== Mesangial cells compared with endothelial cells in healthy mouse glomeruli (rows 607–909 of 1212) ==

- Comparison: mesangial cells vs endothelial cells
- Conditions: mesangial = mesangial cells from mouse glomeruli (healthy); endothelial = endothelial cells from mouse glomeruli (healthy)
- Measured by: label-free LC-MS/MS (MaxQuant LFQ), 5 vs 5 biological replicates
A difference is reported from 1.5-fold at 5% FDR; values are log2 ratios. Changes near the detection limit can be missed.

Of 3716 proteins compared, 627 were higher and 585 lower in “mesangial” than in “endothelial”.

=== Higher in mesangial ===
gene	protein_name	log2_fold_change	same_direction_in	q
Arpc4	Actin-related protein 2/3 complex subunit 4	+1.4	5/5	9e-07
Slc25a1	Tricarboxylate transport protein, mitochondrial	+1.4	5/5	0.009
Ctsa	Lysosomal protective protein	+1.4	5/5	0.001
Prdx5	Peroxiredoxin-5, mitochondrial	+1.4	5/5	0.0002
Akr1b10	aldose reductase	+1.3	5/5	0.001
Aldh6a1	Methylmalonate-semialdehyde/malonate-semialdehyde dehydrogenase [acylating], mitochondrial	+1.3	5/5	6e-06
Tbl1xr1	F-box-like/WD repeat-containing protein TBL1XR1	+1.3	5/5	0.003
Kank4	KN motif and ankyrin repeat domain-containing protein 4	+1.3	5/5	4e-05
Pgrmc1	Membrane-associated progesterone receptor component 1	+1.3	5/5	0.0003
Tspan9	Tetraspanin-9	+1.3	4/5	0.02
Atp11c	Phospholipid-transporting ATPase 11C	+1.3	5/5	5e-06
Flot2	Flotillin-2	+1.3	5/5	0.003
Tln1	Talin-1	+1.3	5/5	6e-05
Pgm1	Phosphoglucomutase-1	+1.3	5/5	0.007
Mpc2	Mitochondrial pyruvate carrier 2	+1.3	5/5	0.002
Pir	Pirin	+1.3	5/5	0.006
Lamb1	Laminin subunit beta-1	+1.3	5/5	2e-06
Afap1l2	Actin filament-associated protein 1-like 2	+1.3	5/5	0.0001
Acadm	Medium-chain specific acyl-CoA dehydrogenase, mitochondrial	+1.3	5/5	0.002
Rdh16f1	RDH16 family member 1	+1.3	3/3	0.02
Asph	Aspartyl/asparaginyl beta-hydroxylase	+1.3	5/5	0.003
Srpk2	SRSF protein kinase 2	+1.3	3/3	0.02
Armc10	Armadillo repeat-containing protein 10	+1.3	5/5	0.002
Itsn1	Intersectin-1	+1.3	5/5	0.0008
Sardh	Sarcosine dehydrogenase, mitochondrial	+1.3	5/5	0.003
Rmdn1	Regulator of microtubule dynamics protein 1	+1.3	5/5	0.003
Tbc1d2b	TBC1 domain family member 2B	+1.2	5/5	0.0003
Casp3	Caspase-3	+1.2	3/3	0.04
Dhrs4	Dehydrogenase/reductase SDR family member 4	+1.2	5/5	0.0003
Slc3a2	Amino acid transporter heavy chain SLC3A2	+1.2	5/5	0.003
Scarb2	Lysosome membrane protein 2	+1.2	4/5	0.02
Cpne2	Copine-2	+1.2	5/5	0.002
Tagln2	Transgelin-2	+1.2	5/5	0.005
Rai14	Ankycorbin	+1.2	5/5	6e-06
Rdh14	Retinol dehydrogenase 14	+1.2	5/5	0.001
Sh3bgrl	Adapter Sh3bgrl	+1.2	5/5	0.0003
Capg	Macrophage-capping protein	+1.2	5/5	0.0002
Lmcd1	LIM and cysteine-rich domains protein 1	+1.2	5/5	0.0003
Oxct1	Succinyl-CoA:3-ketoacid coenzyme A transferase 1, mitochondrial	+1.2	5/5	0.0001
Bckdk	Branched-chain alpha-ketoacid dehydrogenase kinase	+1.2	5/5	0.002
Chchd6	MICOS complex subunit Mic25	+1.2	5/5	0.005
Parp3	Protein mono-ADP-ribosyltransferase PARP3	+1.2	5/5	0.001
Man2a1	Alpha-mannosidase 2	+1.2	5/5	5e-05
Septin8	Septin-8	+1.2	5/5	0.0002
Pik3r1	Phosphatidylinositol 3-kinase regulatory subunit alpha	+1.2	5/5	0.004
Slmap	Sarcolemmal membrane-associated protein	+1.2	5/5	0.002
Chp1	Calcineurin B homologous protein 1	+1.2	5/5	0.0003
Akap12	A-kinase anchor protein 12	+1.1	5/5	0.0003
Pard3b	Partitioning defective 3 homolog B	+1.1	5/5	0.02
Setd7	Histone-lysine N-methyltransferase SETD7	+1.1	4/4	0.002
Llgl1	Lethal(2) giant larvae protein homolog 1	+1.1	5/5	0.0003
Actr2	Actin-related protein 2	+1.1	5/5	0.0005
Ppp1cb	Serine/threonine-protein phosphatase PP1-beta catalytic subunit	+1.1	5/5	0.0006
Dock8	Dedicator of cytokinesis protein 8	+1.1	5/5	0.005
Cbx5	Chromobox protein homolog 5	+1.1	5/5	0.0009
Ak3	GTP:AMP phosphotransferase AK3, mitochondrial	+1.1	5/5	0.001
Mdh1	Malate dehydrogenase, cytoplasmic	+1.1	5/5	0.0003
Cnot7	CCR4-NOT transcription complex subunit 7	+1.1	2/2	0.01
Zdhhc17	Palmitoyltransferase ZDHHC17	+1.1	5/5	0.002
Vim	Vimentin	+1.1	5/5	0.0001
Pck2	Phosphoenolpyruvate carboxykinase [GTP], mitochondrial	+1.1	5/5	3e-05
Lipa	Lysosomal acid lipase/cholesteryl ester hydrolase	+1.1	4/4	0.05
Vdac1	Non-selective voltage-gated ion channel VDAC1	+1.1	5/5	0.0001
H1f10	H1 histone family, member X	+1.1	4/5	0.05
Actr3	Actin-related protein 3	+1.1	5/5	5e-05
Eefsec	Selenocysteine-specific elongation factor	+1.1	5/5	0.002
Arpc2	Actin-related protein 2/3 complex subunit 2	+1.1	5/5	3e-05
Rem1	GTP-binding protein REM 1	+1.1	5/5	0.006
Lgalsl	Galectin-related protein	+1.1	4/4	0.0007
Ppa2	Inorganic pyrophosphatase 2, mitochondrial	+1.1	5/5	0.0002
Oplah	5-oxoprolinase	+1.1	5/5	0.006
Arhgef11	Rho guanine nucleotide exchange factor 11	+1.1	5/5	0.002
Idh1	Isocitrate dehydrogenase [NADP] cytoplasmic	+1.1	5/5	0.001
Txnrd2	Thioredoxin reductase 2, mitochondrial	+1.1	5/5	0.0008
Aldh4a1	Delta-1-pyrroline-5-carboxylate dehydrogenase, mitochondrial	+1.1	5/5	0.007
Itgb1	Integrin beta-1	+1.1	5/5	3e-05
Cep250	Centrosome-associated protein CEP250	+1.1	5/5	0.0006
Tns1	Tensin-1	+1.1	5/5	8e-05
Rab3a	Ras-related protein Rab-3A	+1.1	5/5	0.02
Idh2	Isocitrate dehydrogenase [NADP], mitochondrial	+1.1	5/5	8e-06
Wrnip1	ATPase WRNIP1	+1.1	5/5	0.02
Poldip2	Polymerase delta-interacting protein 2	+1.1	5/5	0.005
Gusb	Beta-glucuronidase	+1.1	5/5	0.02
Mtch2	Mitochondrial carrier homolog 2	+1.0	5/5	0.0003
Pon3	Serum paraoxonase/lactonase 3	+1.0	5/5	0.008
Dbt	Lipoamide acyltransferase component of branched-chain alpha-keto acid dehydrogenase complex, mitochondrial	+1.0	5/5	0.0002
Fbxo38	F-box only protein 38	+1.0	5/5	0.01
Pcyox1	Prenylcysteine oxidase 1	+1.0	5/5	0.01
Ftl1	Ferritin light chain 1	+1.0	5/5	0.005
Tspan15	Tetraspanin-15	+1.0	4/4	0.01
Galnt2	Polypeptide N-acetylgalactosaminyltransferase 2	+1.0	5/5	0.0006
Uqcrq	Cytochrome b-c1 complex subunit 8	+1.0	5/5	0.003
Nme3	Nucleoside diphosphate kinase 3	+1.0	5/5	0.001
Abcd3	ATP-binding cassette sub-family D member 3	+1.0	5/5	0.02
Acy3	N-acyl-aromatic-L-amino acid amidohydrolase (carboxylate-forming)	+1.0	5/5	0.006
Lgals8	Galectin-8	+1.0	2/2	0.01
Map3k5	Mitogen-activated protein kinase kinase kinase 5	+1.0	5/5	0.003
Chmp1a	Charged multivesicular body protein 1a	+1.0	2/2	0.04
P2rx4	P2X purinoceptor 4	+1.0	5/5	0.008
Zeb2	Zinc finger E-box-binding homeobox 2	+1.0	5/5	0.001
RTRAF	RNA transcription, translation and transport factor protein	+1.0	5/5	0.006
Nid1	Nidogen-1	+1.0	5/5	0.01
Txnrd1	Thioredoxin reductase 1, cytoplasmic	+1.0	5/5	0.0003
Rcn1	Reticulocalbin-1	+1.0	5/5	0.02
Man2b2	Epididymis-specific alpha-mannosidase	+1.0	5/5	0.002
Lima1	LIM domain and actin-binding protein 1	+1.0	5/5	0.0002
Ebf1/Ebf3	Transcription factor COE1	+1.0	5/5	0.02
Tanc1	Protein TANC1	+1.0	5/5	0.0003
Scpep1	Retinoid-inducible serine carboxypeptidase	+1.0	4/4	0.02
Cfl1	Cofilin-1	+1.0	5/5	0.003
Ehhadh	Peroxisomal bifunctional enzyme	+1.0	5/5	0.05
Slc25a13	Electrogenic aspartate/glutamate antiporter SLC25A13, mitochondrial	+1.0	5/5	0.02
Msra	Mitochondrial peptide methionine sulfoxide reductase	+1.0	5/5	0.001
Flot1	Flotillin-1	+1.0	5/5	0.0001
Hacd3	Very-long-chain (3R)-3-hydroxyacyl-CoA dehydratase 3	+1.0	5/5	0.0006
Decr1	2,4-dienoyl-CoA reductase [(3E)-enoyl-CoA-producing], mitochondrial	+1.0	5/5	0.001
Actc1/Acta2/Acta1/…	Actin, alpha cardiac muscle 1	+1.0	5/5	0.04
Suox	Sulfite oxidase, mitochondrial	+1.0	5/5	0.01
Hsd17b10	3-hydroxyacyl-CoA dehydrogenase type-2	+1.0	5/5	0.0002
Gstm1	Glutathione S-transferase Mu 1	+1.0	5/5	0.002
Rras	Ras-related protein R-Ras	+1.0	5/5	0.0003
Acadsb	Short/branched chain specific acyl-CoA dehydrogenase, mitochondrial	+1.0	5/5	0.0004
Zc2hc1a	Zinc finger C2HC domain-containing protein 1A	+1.0	5/5	0.05
Arhgap23	Rho GTPase-activating protein 23	+1.0	5/5	0.03
Rad50	DNA repair protein RAD50	+1.0	5/5	0.005
Itm2b	Integral membrane protein 2B	+0.9	4/5	0.02
Mocs1	Molybdenum cofactor biosynthesis protein 1	+0.9	5/5	0.001
Rhot1	Mitochondrial Rho GTPase 1	+0.9	5/5	0.0003
Smarcc1	SWI/SNF complex subunit SMARCC1	+0.9	4/4	0.02
Itgb5	Integrin beta-5	+0.9	4/5	0.05
Rap1a	Ras-related protein Rap-1A	+0.9	5/5	0.0002
Il6st	Interleukin-6 receptor subunit beta	+0.9	5/5	0.0006
Lrpap1	Alpha-2-macroglobulin receptor-associated protein	+0.9	5/5	0.003
Itgav	Integrin alpha-V	+0.9	5/5	0.0005
Fkbp10	Peptidyl-prolyl cis-trans isomerase FKBP10	+0.9	4/5	0.04
Nnt	NAD(P) transhydrogenase, mitochondrial	+0.9	5/5	0.0004
Septin11	Septin-11	+0.9	5/5	7e-05
Iscu	Iron-sulfur cluster assembly enzyme ISCU	+0.9	5/5	0.03
Fam98b	Protein FAM98B	+0.9	5/5	0.0005
Pi4k2a	Phosphatidylinositol 4-kinase type 2-alpha	+0.9	5/5	0.001
Aldh7a1	Alpha-aminoadipic semialdehyde dehydrogenase	+0.9	5/5	0.005
Napg	Gamma-soluble NSF attachment protein	+0.9	5/5	0.001
Cox15	Heme A synthase COX15	+0.9	5/5	0.04
Txndc5	Thioredoxin domain-containing protein 5	+0.9	5/5	0.002
Fnbp1	Formin-binding protein 1	+0.9	5/5	0.002
Arpc1b	Actin-related protein 2/3 complex subunit 1B	+0.9	5/5	0.004
Pde3a	cGMP-inhibited 3',5'-cyclic phosphodiesterase 3A	+0.9	5/5	0.04
Pfn1	Profilin-1	+0.9	5/5	0.0006
Fth1	Ferritin heavy chain	+0.9	5/5	0.001
Cap1	Adenylyl cyclase-associated protein 1	+0.9	5/5	0.002
Dpp7	Dipeptidyl peptidase 2	+0.9	5/5	0.004
Psmb5	Proteasome subunit beta type-5	+0.9	5/5	0.01

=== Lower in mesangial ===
gene	protein_name	log2_fold_change	same_direction_in	q
Osbp	Oxysterol-binding protein 1	-1.3	5/5	0.0002
Nfib	Nuclear factor 1 B-type	-1.3	2/2	0.03
Ubap2l	Ubiquitin-associated protein 2-like	-1.3	4/4	0.0005
Syap1	Synapse-associated protein 1	-1.3	5/5	0.02
Slfn5	Schlafen family member 5	-1.2	5/5	0.03
Kdsr	3-ketodihydrosphingosine reductase	-1.2	4/4	0.0002
Rad23a	UV excision repair protein RAD23 homolog A	-1.2	4/4	0.004
Snrk	SNF-related serine/threonine-protein kinase	-1.2	4/4	0.001
Elovl5	Very long chain fatty acid elongase 5	-1.2	2/2	0.03
Ppp1r2	Protein phosphatase inhibitor 2	-1.2	2/2	0.04
Ptpn12	Tyrosine-protein phosphatase non-receptor type 12	-1.2	5/5	0.003
Srsf11	Serine and arginine-rich splicing factor 11	-1.2	4/4	0.01
Adpgk	ADP-dependent glucokinase	-1.2	5/5	0.0002
Kif13b	Kinesin-like protein	-1.2	5/5	0.0005
Cdc42ep4	Cdc42 effector protein 4	-1.2	5/5	0.002
Tap2	Antigen peptide transporter 2	-1.2	5/5	0.005
Slc38a10	Solute carrier family 38 member 10	-1.2	3/3	0.009
Anks1a	Ankyrin repeat and SAM domain-containing protein 1A	-1.2	3/3	0.02
Rtn4	Reticulon-4	-1.2	5/5	0.0006
Pgam5	Serine/threonine-protein phosphatase PGAM5, mitochondrial	-1.2	5/5	0.001
Pde6d	Retinal rod rhodopsin-sensitive cGMP 3',5'-cyclic phosphodiesterase subunit delta	-1.2	4/4	0.02
Snx3	Sorting nexin-3	-1.2	5/5	0.0006
Ptdss1	Phosphatidylserine synthase 1	-1.2	2/2	0.009
Trappc11	Trafficking protein particle complex subunit 11	-1.2	5/5	0.003
Gga1	ADP-ribosylation factor-binding protein GGA1	-1.2	5/5	0.003
Mapre2	Microtubule-associated protein RP/EB family member 2	-1.2	5/5	0.0005
Stx12	Syntaxin-12	-1.1	5/5	0.0002
Rapgef3	Rap guanine nucleotide exchange factor 3	-1.1	5/5	0.005
Mapre1	Microtubule-associated protein RP/EB family member 1	-1.1	5/5	0.002
Hprt1	Hypoxanthine-guanine phosphoribosyltransferase	-1.1	5/5	0.001
Stx2	Syntaxin-2	-1.1	5/5	0.001
Eng	Endoglin	-1.1	5/5	0.0002
Gpatch11	G patch domain-containing protein 11	-1.1	2/2	0.01
Pgm2	Phosphopentomutase	-1.1	5/5	0.004
Pitpna	Phosphatidylinositol transfer protein alpha isoform	-1.1	5/5	0.002
Pcyox1l	Prenylcysteine oxidase 1-like	-1.1	2/2	0.02
Dtx3l	E3 ubiquitin-protein ligase DTX3L	-1.1	4/4	0.003
Dgkz	Diacylglycerol kinase zeta	-1.1	5/5	0.004
Hmgb3	High mobility group protein B3	-1.1	4/4	0.006
Map4k2	Mitogen-activated protein kinase kinase kinase kinase 2	-1.1	5/5	0.008
Msn	Moesin	-1.1	5/5	2e-05
Arhgap17	Rho GTPase-activating protein 17	-1.1	5/5	0.002
Pald1	Paladin	-1.1	5/5	0.0003
Acsl5	Long-chain-fatty-acid--CoA ligase 5	-1.1	5/5	0.003
Rps6ka4	Ribosomal protein S6 kinase alpha-4	-1.1	5/5	0.02
Tubb2b	Tubulin beta-2B chain	-1.1	4/5	0.03
Ap1b1	AP-1 complex subunit beta-1	-1.1	5/5	0.0003
Rad23b	UV excision repair protein RAD23 homolog B	-1.1	5/5	0.002
Eif4e	Eukaryotic translation initiation factor 4E	-1.1	5/5	0.008
Afdn	Afadin	-1.1	5/5	0.0003
Washc5	WASH complex subunit 5	-1.1	5/5	0.0002
Gne	Bifunctional UDP-N-acetylglucosamine 2-epimerase/N-acetylmannosamine kinase	-1.1	4/4	0.001
Arfgap2	ADP-ribosylation factor GTPase-activating protein 2	-1.1	5/5	0.004
Kif5b	Kinesin-1 heavy chain	-1.1	5/5	0.0001
Scamp2	Secretory carrier-associated membrane protein 2	-1.1	4/4	0.008
Dusp3	Dual specificity protein phosphatase 3	-1.0	5/5	0.007
Itsn2	Intersectin-2	-1.0	5/5	0.002
Arf5	ADP-ribosylation factor 5	-1.0	4/4	0.01
Map7d1	MAP7 domain-containing protein 1	-1.0	5/5	0.002
Adss2	Adenylosuccinate synthetase isozyme 2	-1.0	4/4	0.0008
Pmm2	Phosphomannomutase 2	-1.0	5/5	0.0009
Tapbp	Tapasin	-1.0	5/5	0.001
Atp6v1g1	V-type proton ATPase subunit G 1	-1.0	5/5	0.002
Fkbp15	FK506-binding protein 15	-1.0	5/5	0.004
Bicd2	Protein bicaudal D homolog 2	-1.0	5/5	0.001
Nek7	Serine/threonine-protein kinase Nek7	-1.0	5/5	0.0002
Ubxn1	UBX domain-containing protein 1	-1.0	3/3	0.003
Scamp1	Secretory carrier-associated membrane protein 1	-1.0	5/5	0.002
Ldha	L-lactate dehydrogenase A chain	-1.0	5/5	0.0002
Bin1	Myc box-dependent-interacting protein 1	-1.0	3/3	0.008
Ppp5c	Serine/threonine-protein phosphatase 5	-1.0	5/5	0.0006
Parp9	Protein mono-ADP-ribosyltransferase PARP9	-1.0	5/5	0.01
Necap2	Adaptin ear-binding coat-associated protein 2	-1.0	4/4	0.008
Bcap29	B-cell receptor-associated protein 29	-1.0	5/5	0.02
Vat1	Synaptic vesicle membrane protein VAT-1 homolog	-1.0	5/5	0.001
Slc29a1	Equilibrative nucleoside transporter 1	-1.0	5/5	0.005
Lbr	Delta(14)-sterol reductase LBR	-1.0	5/5	0.0008
Arhgef2	Rho guanine nucleotide exchange factor 2	-1.0	5/5	0.0002
Sh3gl1	Endophilin-A2	-1.0	5/5	0.01
Rab4b	Ras-related protein Rab-4B	-1.0	4/4	0.003
Tom1l2	TOM1-like protein 2	-1.0	5/5	0.0003
Exosc10	Exosome complex component 10	-1.0	3/3	0.002
Akap8l	A-kinase anchor protein 8-like	-1.0	5/5	0.01
Lyar	Cell growth-regulating nucleolar protein	-1.0	4/4	0.002
Gtf2f1	General transcription factor IIF subunit 1	-1.0	4/4	0.02
Snap23	Synaptosomal-associated protein 23	-1.0	5/5	0.001
Hnrnpa3	Heterogeneous nuclear ribonucleoprotein A3	-1.0	3/3	0.01
Ppme1	Protein phosphatase methylesterase 1	-1.0	4/4	0.0009
Esam	Endothelial cell-selective adhesion molecule	-1.0	5/5	0.002
Dhrs7	Dehydrogenase/reductase SDR family member 7	-0.9	5/5	0.02
Ddx21	Nucleolar RNA helicase 2	-0.9	5/5	2e-05
Ralgapb	Ral GTPase-activating protein subunit beta	-0.9	5/5	0.03
Ppwd1	Peptidylprolyl isomerase domain and WD repeat-containing protein 1	-0.9	4/4	0.009
Reep5	Receptor expression-enhancing protein 5	-0.9	5/5	0.006
Dennd6a	Protein DENND6A	-0.9	3/3	0.003
Spag9	C-Jun-amino-terminal kinase-interacting protein 4	-0.9	5/5	0.003
Fbxo6	F-box only protein 6	-0.9	2/2	0.02
Yipf6	Protein YIPF6	-0.9	4/4	0.01
Ybx3	Y-box-binding protein 3	-0.9	5/5	0.007
Dnmt1	DNA (cytosine-5)-methyltransferase 1	-0.9	4/4	0.001
Fubp1	Far upstream element-binding protein 1	-0.9	5/5	0.01
Prep	Prolyl endopeptidase	-0.9	5/5	0.009
Ppp2r5a	Serine/threonine-protein phosphatase 2A 56 kDa regulatory subunit alpha isoform	-0.9	5/5	0.001
Ostf1	Osteoclast-stimulating factor 1	-0.9	5/5	0.02
Csnk1d	Casein kinase I isoform delta	-0.9	5/5	0.006
Tcea1	Transcription elongation factor A protein 1	-0.9	5/5	0.0008
Snx4	Sorting nexin-4	-0.9	3/3	0.01
Exoc1	Exocyst complex component 1	-0.9	5/5	0.02
Anxa7	Annexin A7	-0.9	5/5	0.0001
Plec	Plectin	-0.9	5/5	0.0005
Hbb-b1	Hemoglobin subunit beta-1	-0.9	5/5	0.02
Tmx4	Thioredoxin-related transmembrane protein 4	-0.9	5/5	0.02
Maoa	Amine oxidase [flavin-containing] A	-0.9	5/5	0.0004
Crnkl1	Crooked neck-like protein 1	-0.9	5/5	0.008
Ewsr1	RNA-binding protein EWS	-0.9	5/5	0.003
Snx1	Sorting nexin-1	-0.9	5/5	0.001
Sun1	SUN domain-containing protein 1	-0.9	5/5	0.003
Nqo2	Ribosyldihydronicotinamide dehydrogenase [quinone]	-0.9	5/5	0.01
Ppp3ca	Protein phosphatase 3 catalytic subunit alpha	-0.9	5/5	0.001
Surf6	Surfeit locus protein 6	-0.9	5/5	0.03
Gdpd1	Lysophospholipase D GDPD1	-0.9	3/3	0.05
Rufy1	RUN and FYVE domain-containing protein 1	-0.9	4/4	0.007
Pxn	Paxillin	-0.9	5/5	0.001
Kat8	Histone acetyltransferase KAT8	-0.9	3/3	0.03
Gripap1	GRIP1-associated protein 1	-0.9	5/5	0.003
Mideas	Mitotic deacetylase associated SANT domain protein	-0.9	5/5	0.01
Sumo2	Small ubiquitin-related modifier 2	-0.9	4/5	0.02
Uso1	General vesicular transport factor p115	-0.9	5/5	0.02
Npr1	Atrial natriuretic peptide receptor 1	-0.9	5/5	0.05
Prrc2c	Protein PRRC2C	-0.9	5/5	0.02
Mtmr9	Myotubularin-related protein 9	-0.8	3/3	0.04
Nsfl1c	NSFL1 cofactor p47	-0.8	5/5	0.0007
Gpd1l	Glycerol-3-phosphate dehydrogenase 1-like protein	-0.8	3/3	0.01
Gnpda2	Glucosamine-6-phosphate deaminase 2	-0.8	4/4	0.02
Map4k5	Mitogen-activated protein kinase kinase kinase kinase 5	-0.8	3/3	0.02
Fcho2	F-BAR domain only protein 2	-0.8	5/5	0.0005
Hras	GTPase HRas	-0.8	5/5	0.0006
Pitpnc1	Cytoplasmic phosphatidylinositol transfer protein 1	-0.8	4/4	0.04
P2rx7	P2X purinoceptor 7	-0.8	4/4	0.04
Snx2	Sorting nexin-2	-0.8	5/5	0.0008
Hsd17b11	Estradiol 17-beta-dehydrogenase 11	-0.8	5/5	0.02
Hmgb2	High mobility group protein B2	-0.8	5/5	0.05
Gbp2	Guanylate-binding protein 2	-0.8	5/5	0.006
Exoc5	Exocyst complex component 5	-0.8	5/5	0.02
Sipa1l2	Signal-induced proliferation-associated 1-like protein 2	-0.8	4/4	0.003
Abr	Active breakpoint cluster region-related protein	-0.8	5/5	0.002
Sipa1	Signal-induced proliferation-associated protein 1	-0.8	5/5	0.02
Mtmr6	Phosphatidylinositol-3,5-bisphosphate 3-phosphatase MTMR6	-0.8	3/3	0.01
Akr1b1	Aldo-keto reductase family 1 member B1	-0.8	5/5	0.008
Apex1	DNA repair nuclease/redox regulator APEX1	-0.8	5/5	0.02
Acsl4	Long-chain-fatty-acid--CoA ligase 4	-0.8	4/4	0.02